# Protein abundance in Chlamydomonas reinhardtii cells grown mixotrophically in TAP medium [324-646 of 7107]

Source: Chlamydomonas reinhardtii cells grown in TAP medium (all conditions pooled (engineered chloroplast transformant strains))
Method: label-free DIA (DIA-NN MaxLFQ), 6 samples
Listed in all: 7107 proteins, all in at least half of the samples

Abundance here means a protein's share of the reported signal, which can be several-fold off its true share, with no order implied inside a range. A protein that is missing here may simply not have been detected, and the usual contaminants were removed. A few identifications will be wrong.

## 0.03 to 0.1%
ABT (ADP,ATP carrier protein); apx1 (L-ascorbate peroxidase); ARL3 (ADP-ribosylation factor-like protein 3); Asa1 (Uncharacterized protein); ATPC (ATP synthase gamma chain, chloroplastic); CDJ1 (Chloroplast DnaJ-like protein 1); CHLRE_01g012150v5 (peptidylprolyl isomerase); CHLRE_01g014350v5 (Glutaredoxin-dependent peroxiredoxin); CHLRE_01g015000v5 (Aspartate/glutamate/uridylate kinase domain-containing protein); CHLRE_01g016514v5 (Dihydrolipoyl dehydrogenase); CHLRE_01g020350v5 (Uncharacterized protein); CHLRE_01g039300v5 (Polyadenylate-binding protein).
CHLRE_01g040000v5 (Uncharacterized protein); CHLRE_01g053000v5 (Glycerol-3-phosphate dehydrogenase); CHLRE_01g054500v5 (proton-translocating NAD(P)(+) transhydrogenase); CHLRE_02g076250v5 (Elongation factor G, chloroplastic); CHLRE_02g077300v5 (rRNA 2'-O-methyltransferase fibrillarin); CHLRE_02g083800v5 (NAD(P)-binding domain-containing protein); CHLRE_02g085900v5 (Inositol-1-monophosphatase); CHLRE_02g088000v5 (Prohibitin); CHLRE_02g088850v5 (6,7-dimethyl-8-ribityllumazine synthase); CHLRE_02g090850v5 (Clp R domain-containing protein); CHLRE_02g092900v5 (GMP synthase [glutamine-hydrolyzing]); CHLRE_02g094250v5 (Mitochondrial carrier protein).
CHLRE_02g098250v5 (DUF2470 domain-containing protein); CHLRE_02g098800v5 (Endoplasmic reticulum resident protein 29 C-terminal domain-containing protein); CHLRE_02g099150v5 (Uncharacterized protein); CHLRE_02g110350v5 (C2 domain-containing protein); CHLRE_02g115200v5 (Large ribosomal subunit protein uL15/eL18 domain-containing protein); CHLRE_03g145747v5 (Chorismate synthase); CHLRE_03g146247v5 (NADH dehydrogenase [ubiquinone] iron-sulfur protein 4, mitochondrial); CHLRE_03g154500v5 (Vacuolar fusion protein MON1 homolog); CHLRE_03g158800v5 (S-formylglutathione hydrolase); CHLRE_03g160500v5 (Lysine--tRNA ligase); CHLRE_03g166050v5 (Uncharacterized protein); CHLRE_03g170450v5 (CR019 protein).
CHLRE_03g174750v5 (Uncharacterized protein); CHLRE_03g176100v5 (Uncharacterized protein); CHLRE_03g183300v5 (CBM20 domain-containing protein); CHLRE_03g191050v5 (GTP-binding nuclear protein); CHLRE_03g193850v5 (Succinate--CoA ligase); CHLRE_03g197500v5 (EF-hand domain-containing protein); CHLRE_03g198950v5 (PsbP C-terminal domain-containing protein); CHLRE_03g199535v5 (Low molecular mass early light-induced protein); CHLRE_04g217550v5 (Eukaryotic translation initiation factor 3 subunit C); CHLRE_04g217934v5 (Uncharacterized protein); CHLRE_04g219950v5 (RRM domain-containing protein); CHLRE_05g233800v5 (glycine--tRNA ligase).
CHLRE_05g234638v5 (amidophosphoribosyltransferase); CHLRE_05g237400v5 (diaminopimelate epimerase); CHLRE_05g237450v5 (Sigma 54 modulation/S30EA ribosomal protein C-terminal domain-containing protein); CHLRE_05g241655v5 (PDZ domain-containing protein); CHLRE_05g242000v5 (Mg-protoporphyrin IX chelatase); CHLRE_05g242300v5 (Eukaryotic translation initiation factor 3 subunit 7); CHLRE_05g246800v5 (GUN4-like domain-containing protein); CHLRE_06g261650v5 (Prefoldin subunit 3); CHLRE_06g264200v5 (Succinate dehydrogenase [ubiquinone] iron-sulfur subunit, mitochondrial); CHLRE_06g269650v5 (CBM20 domain-containing protein); CHLRE_06g272800v5 (40S ribosomal protein S8); CHLRE_06g274650v5 (NAD(P)-binding domain-containing protein).
CHLRE_06g278255v5 (Uncharacterized protein); CHLRE_06g278256v5 (Uncharacterized protein); CHLRE_06g281800v5 (Uncharacterized protein); CHLRE_06g284900v5 (Peptidyl-prolyl cis-trans isomerase); CHLRE_06g293850v5 (Uncharacterized protein); CHLRE_06g294650v5 (alanine--glyoxylate transaminase); CHLRE_06g298100v5 (Uncharacterized protein); CHLRE_06g308850v5 (Uncharacterized protein); CHLRE_06g308900v5 (Bacterial surface antigen (D15) domain-containing protein); CHLRE_07g318750v5 (phosphoribosylformylglycinamidine cyclo-ligase); CHLRE_07g331900v5 (Small ribosomal subunit protein uS15 N-terminal domain-containing protein); CHLRE_07g338050v5 (Uncharacterized protein).
CHLRE_07g341550v5 (Uncharacterized protein); CHLRE_07g344550v5 (Phosphoglycerate dehydrogenase); CHLRE_07g352650v5 (RRM domain-containing protein); CHLRE_08g358526v5 (ADP,ATP carrier protein); CHLRE_08g362450v5 (Alpha-amylase); CHLRE_09g386758v5 (Acetolactate synthase); CHLRE_09g393450v5 (FAS1 domain-containing protein); CHLRE_09g394436v5 (H(+)-exporting diphosphatase); CHLRE_09g394450v5 (RanBD1 domain-containing protein); CHLRE_09g396213v5 (Uncharacterized protein); CHLRE_09g396800v5 (Uncharacterized protein); CHLRE_09g397200v5 (Uncharacterized protein).
CHLRE_09g397697v5 (Large ribosomal subunit protein uL4 C-terminal domain-containing protein); CHLRE_09g414850v5 (Amine oxidase domain-containing protein); CHLRE_09g415950v5 (Large ribosomal subunit protein uL6 alpha-beta domain-containing protein); CHLRE_09g416050v5 (argininosuccinate synthase); CHLRE_09g416750v5 (CCT-beta); CHLRE_09g417200v5 (Uncharacterized protein); CHLRE_10g418450v5 (Uncharacterized protein); CHLRE_10g430501v5 (PB1 domain-containing protein); CHLRE_10g433600v5 (methylenetetrahydrofolate reductase (NADH)); CHLRE_10g436350v5 (shikimate kinase); CHLRE_10g436550v5 (Uncharacterized protein); CHLRE_10g439850v5 (Transmembrane 9 superfamily member).
CHLRE_10g439900v5 (Uncharacterized protein); CHLRE_10g454250v5 (peptidylprolyl isomerase); CHLRE_10g455300v5 (Small nuclear ribonucleoprotein Sm D3); CHLRE_11g467535v5 (Uncharacterized protein); CHLRE_11g467773v5 (Uncharacterized protein); CHLRE_11g475850v5 (Uncharacterized protein); CHLRE_11g476550v5 (Enoyl reductase (ER) domain-containing protein); CHLRE_11g477950v5 (ADP-ribosylglycohydrolase); CHLRE_11g479500v5 (Large ribosomal subunit protein uL4c); CHLRE_11g481126v5 (Oxidoreductase FAD/NAD(P)-binding domain-containing protein); CHLRE_12g484000v5 (CoA carboxyltransferase N-terminal domain-containing protein); CHLRE_12g490650v5 (Uncharacterized protein).
CHLRE_12g494750v5 (Uncharacterized protein); CHLRE_12g498900v5 (40S ribosomal protein S7); CHLRE_12g507150v5 (Uncharacterized protein); CHLRE_12g511900v5 (Ribulose-phosphate 3-epimerase); CHLRE_12g513950v5 (SUF system FeS cluster assembly SufBD N-terminal domain-containing protein); CHLRE_12g514050v5 (glutamate synthase (ferredoxin)); CHLRE_12g515650v5 (Eukaryotic translation initiation factor 3 subunit K); CHLRE_12g519100v5 (acetyl-CoA carboxytransferase); CHLRE_12g526800v5 (6-phosphogluconate dehydrogenase, decarboxylating); CHLRE_12g528750v5 (Uncharacterized protein); CHLRE_12g535900v5 (ADP-ribosylation factor-like protein 1); CHLRE_12g535950v5 (Uncharacterized protein).
CHLRE_12g537200v5 (2-oxoglutarate dehydrogenase, mitochondrial); CHLRE_12g537581v5 (MGS-like domain-containing protein); CHLRE_12g551050v5 (Nucleoplasmin-like domain-containing protein); CHLRE_12g552200v5 (Alpha-1,4 glucan phosphorylase); CHLRE_12g553700v5 (DSBA-like thioredoxin domain-containing protein); CHLRE_12g558600v5 (Uncharacterized protein); CHLRE_12g561000v5 (PPIase cyclophilin-type domain-containing protein); CHLRE_13g564250v5 (Eukaryotic translation initiation factor 3 subunit A); CHLRE_13g566000v5 (formate--tetrahydrofolate ligase); CHLRE_13g566650v5 (Long-chain-fatty-acid--CoA ligase); CHLRE_13g567450v5 (Uncharacterized protein); CHLRE_13g572900v5 (oligopeptidase A).
CHLRE_13g573250v5 (Uncharacterized protein); CHLRE_13g577100v5 (Acyl carrier protein); CHLRE_13g592200v5 (glutamate synthase (NADH)); CHLRE_13g604650v5 (Peptidase M24 domain-containing protein); CHLRE_14g614300v5 (Inosine-5'-monophosphate dehydrogenase); CHLRE_14g619133v5 (Succinate dehydrogenase [ubiquinone] flavoprotein subunit, mitochondrial); CHLRE_14g624201v5 (Thioredoxin domain-containing protein); CHLRE_14g633750v5 (TOG domain-containing protein); CHLRE_15g635600v5 (NAC-A/B domain-containing protein); CHLRE_16g652100v5 (Methionine aminopeptidase 2); CHLRE_16g659950v5 (Uncharacterized protein); CHLRE_16g670300v5 (Suppressor of forked domain-containing protein).
CHLRE_16g672750v5 (K Homology domain-containing protein); CHLRE_16g673953v5 (peptidylprolyl isomerase); CHLRE_16g675650v5 (methylmalonate-semialdehyde dehydrogenase (CoA acylating)); CHLRE_16g676314v5 (Eukaryotic translation initiation factor 3 subunit H); CHLRE_16g677026v5 (Pyruvate dehydrogenase E1 component subunit beta); CHLRE_16g677500v5 (Adenylyl-sulfate kinase); CHLRE_16g682725v5 (Uncharacterized protein); CHLRE_16g688050v5 (Hyaluronan/mRNA-binding protein domain-containing protein); CHLRE_17g707900v5 (Uncharacterized protein); CHLRE_17g708300v5 (PCI domain-containing protein); CHLRE_17g711650v5 (CS domain-containing protein); CHLRE_17g722750v5 (Uncharacterized protein).
CHLRE_17g725350v5 (Glucosidase 2 subunit beta); CHLRE_17g726750v5 (Phospho-2-dehydro-3-deoxyheptonate aldolase); CHLRE_17g728100v5 (Peptidase M20 dimerisation domain-containing protein); CHLRE_17g734548v5 (pyruvate, phosphate dikinase); CHLRE_17g741450v5 (Uncharacterized protein); cnapl (Chloroplast nucleosome assembly protein-like); ENO (Enolase); FOX1 (Ferroxidase-like protein); GP1 (Vegetative cell wall protein gp1); HSP90B (Heat shock protein 90B); HSP90C (Heat shock protein 90C); LhcI-1 (Chlorophyll a-b binding protein, chloroplastic).
LhcII-4 (Chlorophyll a-b binding protein, chloroplastic); psbC (Photosystem II CP43 reaction center protein); PURA (Adenylosuccinate synthetase, chloroplastic); Rap38 (38 kDa ribosome-associated protein); Rca (Ribulose bisphosphate carboxylase/oxygenase activase, chloroplastic); rps9 (Small ribosomal subunit protein uS9c); SQD1 (UDP-sulfoquinovose synthase); THI1 (Thiamine thiazole synthase, chloroplastic); YPTC5 (GTP-binding protein YPTC5).

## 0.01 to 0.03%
ATS1 (sulfate adenylyltransferase); BTA1 (Betaine lipid synthase); CGE1 (GrpE protein homolog); CHLRE_01g000900v5 (Uncharacterized protein); CHLRE_01g001750v5 (peptidylprolyl isomerase); CHLRE_01g002300v5 (Peptidyl-prolyl cis-trans isomerase); CHLRE_01g005850v5 (Cobalamin adenosyltransferase-like domain-containing protein); CHLRE_01g007600v5 (Chalcone-flavonone isomerase family protein); CHLRE_01g010832v5 (Peptidase C1A papain C-terminal domain-containing protein); CHLRE_01g011500v5 (MPN domain-containing protein); CHLRE_01g013350v5 (Uncharacterized protein); CHLRE_01g021600v5 (RNA helicase); CHLRE_01g028550v5 (OTU domain-containing protein); CHLRE_01g046652v5 (tRNA-binding domain-containing protein); CHLRE_01g050850v5 (Serine/threonine-protein phosphatase); CHLRE_01g055453v5 (ACT domain-containing protein); CHLRE_02g083600v5 (Obg-like ATPase 1); CHLRE_02g095146v5 (Uncharacterized protein); CHLRE_02g097900v5 (Aspartate aminotransferase); CHLRE_02g098450v5 (Elongation factor Tu, chloroplastic).
CHLRE_02g099850v5 (Pyruvate dehydrogenase E1 component subunit alpha); CHLRE_02g104900v5 (Obg-like ATPase 1); CHLRE_02g108900v5 (EF-hand domain-containing protein); CHLRE_03g143887v5 (arginine--tRNA ligase); CHLRE_03g143967v5 (Flagellar associated protein); CHLRE_03g156250v5 (Ysc84 actin-binding domain-containing protein); CHLRE_03g164700v5 (Uncharacterized protein); CHLRE_03g167051v5 (glutaminase); CHLRE_03g168450v5 (CCT-theta); CHLRE_03g169400v5 (UDP-glucuronate decarboxylase); CHLRE_03g172850v5 (Cysteine synthase); CHLRE_03g178250v5 (NADH:ubiquinone oxidoreductase 13 kD-like subunit); CHLRE_03g182450v5 (methenyltetrahydrofolate cyclohydrolase); CHLRE_03g184250v5 (EF-hand domain-containing protein); CHLRE_03g187450v5 (ribose-5-phosphate isomerase); CHLRE_03g189950v5 (STI1 domain-containing protein); CHLRE_03g192350v5 (Kelch repeat protein); CHLRE_03g193750v5 (Aminomethyltransferase); CHLRE_03g196900v5 (Uncharacterized protein); CHLRE_03g200250v5 (Uncharacterized protein).
CHLRE_03g201776v5 (RWD domain-containing protein); CHLRE_03g207700v5 (Uncharacterized protein); CHLRE_04g217955v5 (phosphoserine phosphatase); CHLRE_05g241000v5 (DUF2322 family protein); CHLRE_05g241450v5 (SRP54-type proteins GTP-binding domain-containing protein); CHLRE_05g241950v5 (Uncharacterized protein); CHLRE_05g245950v5 (Dynamin-related GTPase); CHLRE_06g250800v5 (WW domain-containing protein); CHLRE_06g259450v5 (Uncharacterized protein); CHLRE_06g261800v5 (Uncharacterized protein); CHLRE_06g275050v5 (folate gamma-glutamyl hydrolase); CHLRE_06g275100v5 (RRM domain-containing protein); CHLRE_06g278148v5 (2-hydroxy-3-oxopropionate reductase); CHLRE_06g278211v5 (Uncharacterized protein); CHLRE_06g278215v5 (3-hydroxyisobutyryl-CoA hydrolase); CHLRE_06g286250v5 (Mitochondrial carrier protein); CHLRE_06g293582v5 (leucine--tRNA ligase); CHLRE_06g298350v5 (Uncharacterized protein); CHLRE_06g299700v5 (SOUL heme-binding protein); CHLRE_06g306601v5 (anthranilate synthase).
CHLRE_06g307450v5 (Splicing factor 3A subunit 1); CHLRE_07g326950v5 (tRNA-binding domain-containing protein); CHLRE_07g328150v5 (Thioredoxin domain-containing protein); CHLRE_07g342250v5 (Prefoldin subunit 2); CHLRE_07g356600v5 (Bifunctional lysine-specific demethylase and histidyl-hydroxylase); CHLRE_08g358580v5 (carbamoyl-phosphate synthase (glutamine-hydrolyzing)); CHLRE_08g362900v5 (PsbP C-terminal domain-containing protein); CHLRE_08g365692v5 (Assimilatory sulfite reductase (ferredoxin)); CHLRE_08g372000v5 (Uncharacterized protein); CHLRE_08g372850v5 (Zinc finger ZPR1-type domain-containing protein); CHLRE_08g373250v5 (Proteasome subunit alpha type); CHLRE_08g378050v5 (Mitochondrial NADH:ubiquinone oxidoreductase 16 kDa subunit); CHLRE_08g385200v5 (Small nuclear ribonucleoprotein E); CHLRE_09g386400v5 (Ubiquitin-activating enzyme E1 C-terminal domain-containing protein); CHLRE_09g391023v5 (Serine/threonine-protein phosphatase); CHLRE_09g394399v5 (Sas10 C-terminal domain-containing protein); CHLRE_09g394550v5 (Phosphoribosyltransferase domain-containing protein); CHLRE_09g394732v5 (Centrosomal protein of 131 kDa); CHLRE_09g401515v5 (FAD-binding FR-type domain-containing protein); CHLRE_09g409850v5 (Scaffolding protein).
CHLRE_10g429100v5 (proline--tRNA ligase); CHLRE_10g434200v5 (Uncharacterized protein); CHLRE_10g434450v5 (Putative NADH:ubiquinone oxidoreductase 39 kDa subunit); CHLRE_10g440050v5 (NAD-dependent epimerase/dehydratase domain-containing protein); CHLRE_10g443250v5 (T-complex protein 1 subunit gamma); CHLRE_10g444800v5 (Uncharacterized protein); CHLRE_10g457700v5 (Protein kinase domain-containing protein); CHLRE_10g462250v5 (RRM domain-containing protein); CHLRE_11g467350v5 (Acyl-coenzyme A oxidase); CHLRE_11g467400v5 (Uncharacterized protein); CHLRE_11g467778v5 (UMP pyrophosphorylase); CHLRE_11g468750v5 (DUF1499 domain-containing protein); CHLRE_11g478156v5 (Beta-adaptin appendage C-terminal subdomain domain-containing protein); CHLRE_12g484050v5 (60S ribosomal protein L36); CHLRE_12g495850v5 (3-oxoacyl-[acyl-carrier-protein] reductase); CHLRE_12g495951v5 (Peptidyl-prolyl cis-trans isomerase); CHLRE_12g498550v5 (Magnesium-protoporphyrin IX methyltransferase C-terminal domain-containing protein); CHLRE_12g498950v5 (C2 domain-containing protein); CHLRE_12g502750v5 (Prefoldin subunit 6); CHLRE_12g504200v5 (Uncharacterized protein).
CHLRE_12g507400v5 (Long-chain-fatty-acid--CoA ligase); CHLRE_12g508050v5 (ARID domain-containing protein); CHLRE_12g520600v5 (Uncharacterized protein); CHLRE_12g529950v5 (MI domain-containing protein); CHLRE_12g549852v5 (Uncharacterized protein); CHLRE_12g551800v5 (Nudix hydrolase domain-containing protein); CHLRE_13g569350v5 (NAD-dependent epimerase/dehydratase domain-containing protein); CHLRE_13g577850v5 (Peptidylprolyl isomerase); CHLRE_13g602350v5 (indole-3-glycerol-phosphate synthase); CHLRE_13g602450v5 (Uncharacterized protein); CHLRE_13g603225v5 (AAA+ ATPase domain-containing protein); CHLRE_14g616600v5 (G domain-containing protein); CHLRE_14g630400v5 (NADP-dependent oxidoreductase domain-containing protein); CHLRE_14g631900v5 (EndoU domain-containing protein); CHLRE_15g636750v5 (Glutathione S-transferase); CHLRE_16g663500v5 (VWFA domain-containing protein); CHLRE_16g665250v5 (Thylakoid membrane protein); CHLRE_16g671950v5 (GIY-YIG domain-containing protein); CHLRE_16g674300v5 (Uncharacterized protein); CHLRE_16g692901v5 (CobW C-terminal domain-containing protein).
CHLRE_16g693700v5 (E2 ubiquitin-conjugating enzyme); CHLRE_17g705000v5 (Uncharacterized protein); CHLRE_17g705400v5 (Proteasome subunit alpha type); CHLRE_17g705500v5 (Pherophorin domain-containing protein); CHLRE_17g715250v5 (Biotin carboxyl carrier protein of acetyl-CoA carboxylase); CHLRE_17g715350v5 (Arf-GAP domain-containing protein); CHLRE_17g715500v5 (Thioredoxin domain-containing protein); CHLRE_17g719900v5 (CBM20 domain-containing protein); CHLRE_17g734516v5 (Uncharacterized protein); CHLRE_17g734900v5 (Carboxypeptidase); CHLRE_18g750047v5 (Uncharacterized protein); CHLRE_19g750547v5 (NADH:ubiquinone reductase (non-electrogenic)); dxs (1-deoxy-D-xylulose-5-phosphate synthase); FDX3 (Ferredoxin); LEU1Sp (3-isopropylmalate dehydratase); LhcI-3 (Chlorophyll a-b binding protein, chloroplastic); Lhl1 (Lhc-like protein Lhl1); ppa2 (Soluble inorganic pyrophosphatase 2); psbE (Cytochrome b559 subunit alpha); PSBR (Photosystem II protein PSBR, chloroplastic).
RPL10A (Large ribosomal subunit protein uL1); rpl14 (Large ribosomal subunit protein uL14c); rpl2 (Large ribosomal subunit protein uL2c); SEC61B (Protein transport protein Sec61 subunit beta); sfa (Striated fiber assemblin); TRXo (Thioredoxin o).